**pkmb (Pyruvate kinase), Danio rerio**

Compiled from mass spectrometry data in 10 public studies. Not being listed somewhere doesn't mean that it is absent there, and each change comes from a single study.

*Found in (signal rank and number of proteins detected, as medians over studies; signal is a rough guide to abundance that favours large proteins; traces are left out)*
larval trunk: #110 of 5700 (1 study)
larva: #150 of 3700 (2 studies, 140 to 150)
embryo: #150 of 1500 (3 studies, 110 to 250)
ventricle: #510 of 5000 (1 study)
atrium: #710 of 5300 (1 study)
eye: #1300 of 2700 (1 study)
sperm: #2500 of 4700 (1 study)

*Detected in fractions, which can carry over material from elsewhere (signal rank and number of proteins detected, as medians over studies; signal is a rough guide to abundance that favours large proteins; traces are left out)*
skeletal muscle, mitochondria: #140 of 1100 (1 study)

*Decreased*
eif2b3 knockout vs wild type, in deyolked whole zebrafish larvae: 1.4× (n=3)